Complement component C9 (C9), Macaca mulatta

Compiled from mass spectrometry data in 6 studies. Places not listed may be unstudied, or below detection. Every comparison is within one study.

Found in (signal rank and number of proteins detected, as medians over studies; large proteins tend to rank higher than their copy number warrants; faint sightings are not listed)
- seminal plasma: rank 85 of 1600 (1 study)
- carotid artery: rank 220 of 4500 (1 study)
- cerebrospinal fluid: rank 96 of 750 (1 study)
- aortic arch: rank 280 of 4800 (1 study)
- aqueous humor: rank 56 of 170 (1 study)
- uterus: rank 450 of 4800 (1 study)
- ovary: rank 430 of 4400 (1 study)
- skin of back: rank 520 of 5300 (1 study)
- femoral artery: rank 490 of 3500 (1 study)
- femoral vein: rank 490 of 3300 (1 study)
- lung: rank 830 of 6200 (1 study)
- kidney: rank 840 of 5900 (1 study)
- spleen: rank 1200 of 6400 (1 study)
- thyroid gland: rank 1100 of 5000 (1 study)
- stomach: rank 1300 of 6600 (1 study)
- cecum: rank 1400 of 6500 (1 study)
- heart: rank 980 of 3300 (1 study)
- adrenal gland: rank 1500 of 7100 (1 study)
- facial skin: rank 1000 of 3400 (1 study)
- fallopian tube: rank 1400 of 6400 (1 study)
- liver: rank 1400 of 4900 (1 study)
- pituitary gland: rank 1800 of 7200 (1 study)
- duodenum: rank 1800 of 5900 (1 study)
- thymus: rank 2200 of 6800 (1 study)
- pancreas: rank 2100 of 5300 (1 study)
- ileocecum: rank 2900 of 5300 (1 study)

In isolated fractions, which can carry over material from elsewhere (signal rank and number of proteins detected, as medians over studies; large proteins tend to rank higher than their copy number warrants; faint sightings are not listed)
- blood plasma, depleted of abundant proteins: rank 43 of 300 (1 study)
- amniotic fluid, depleted of abundant proteins: rank 94 of 1300 (1 study)

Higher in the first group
- aortic arch of female rhesus macaques; elderly (23-27 years) vs juvenile (3 years): 48× (n=4)
- aortic arch of female rhesus macaques; elderly (23-27 years) vs young adult (7-8 years): 12× (n=4)
- aqueous humor of rhesus macaques with porcine corneal xenografts; rejection ongoing vs surviving non-rejected graft: 2.4× (n=5)
- kidney of female rhesus macaques; elderly (23-27 years) vs juvenile (3 years): 3.4× (n=4)